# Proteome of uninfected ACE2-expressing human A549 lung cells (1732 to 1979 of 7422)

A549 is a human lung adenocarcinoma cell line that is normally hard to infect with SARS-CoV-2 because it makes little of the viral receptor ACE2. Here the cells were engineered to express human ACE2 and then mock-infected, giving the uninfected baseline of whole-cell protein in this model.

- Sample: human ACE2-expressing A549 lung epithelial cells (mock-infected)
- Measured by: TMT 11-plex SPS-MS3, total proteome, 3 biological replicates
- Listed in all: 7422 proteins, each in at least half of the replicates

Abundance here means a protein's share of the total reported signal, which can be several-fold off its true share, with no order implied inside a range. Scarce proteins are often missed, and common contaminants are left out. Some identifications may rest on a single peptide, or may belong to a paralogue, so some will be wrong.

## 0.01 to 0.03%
ABCF3; ABHD12; ABHD14B; ABR; ACAD9; ACP1; ADAM9; ADD1; ADSS2; AFAP1L2; AK1; AKAP1; AKR7A2; ALDH3B1; AP1G1; APEH; ARFGAP3; ARGLU1.
ARHGEF10; ATAD1; ATE1; ATP1B3; ATP2B2; ATP6V1C1; ATP6V1E1; BAG3; BCL2L2; BOLA2; BPNT2; CAMK2D; CBR3; CBX8; CDC42; CDC42BPA; CDK12; CEMIP2.
CEP170; CHERP; CHLSN; CLIC4; CNOT2; COX7C; CPOX; CPT1A; CRAT; CSNK2B; CTNNB1; CTNNBL1; CTPS2; CWC15; CYFIP1; CYP51A1; DCTN4; DCTPP1.
DDT; DDX24; DDX54; DENND4C; DHX36; DNAJB12; DNTTIP2; DUSP3; DYNC1LI2; ECHDC1; EDC4; EEF1E1; EIF2B2; EIF6; ELMO2; ELOC; EML1; ENO2.
EPHB2; EPS15L1; ERLEC1; FAHD1; FDFT1; FKBP15; FKBP9; FUS; FXR2; GADD45GIP1; GBA1; GIGYF2; GOLGA2; GOLGA5; GPD1L; GTF2E2; GTF3C1; H1-10.
HADH; HDGFL2; HEATR5A; HIBADH; HIBCH; HM13; HMGCL; HMGN2; IFI16; IFI35; ILKAP; IQGAP3; IVD; KIF2A; KPNA4; KPNA6; LLGL2; LYPLA2.
MANF; MAPRE2; MAPRE3; MBNL1; ME2; MELTF; MRPL1; MRPL9; MRPS34; MRPS5; MTCL1; MTOR; MYDGF; NAE1; NAGK; NCEH1; NCLN; NDUFA5.
NDUFB11; NDUFB5; NDUFS8; NDUFV1; NELFB; NFKB1; NFKB2; NMD3; NOL9; NSUN5; NT5C2; NUFIP2; NUMB; NUP107; NUP155; NUP37; NUP85; OAT.
OGFR; OGT; PALM2AKAP2; PARD3; PCNP; PCYT2; PDE4D; PGAM5; PHF6; PIGS; PIK3C2A; PKN1; PLCB3; PLD3; PNP; POFUT1; POLR1A; POP1.
PPIE; PPIF; PPP1R10; PPP2CA; PPP2R2A; PPP3R1; PSMB2; PTBP1; PTCD3; PTK2; PTPN1; PUS7; PYCR2; RAB18; RAB1B; RAB2A; RAB2B; RAB5C.
RABGAP1; RAI1; RAP1A; RBM12; RBM22; RBM3; RBMS2; RELA; RIF1; RNASEH2A; RO60; RPF2; RPL37; RPP40; RRAGC; SARS2; SCARB2; SEC22B.
SERPINB6; SERPINB9; SERPINE1; SF3A2; SH3BGRL3; SH3GL1; SIN3A; SKIC8; SLC16A1; SLC25A10; SLC25A11; SNW1; SNX27; SNX8; SORD; SPECC1L; SREK1; SRP19.
SRPK2; SRSF7; SSR4; STRBP; STT3A; STXBP2; STXBP3; SUMF2; SYPL1; TACO1; TARS2; TGOLN2; THOC5; TJP2; TK1; TOMM34; TOR1AIP2; TRA2B.
TRIP6; UBA3; UBE2H; UBR7; UBXN1; UBXN4; UQCRQ; VASP; VPS16; VRK1; WASHC4; WDR70; YES1; ZMPSTE24.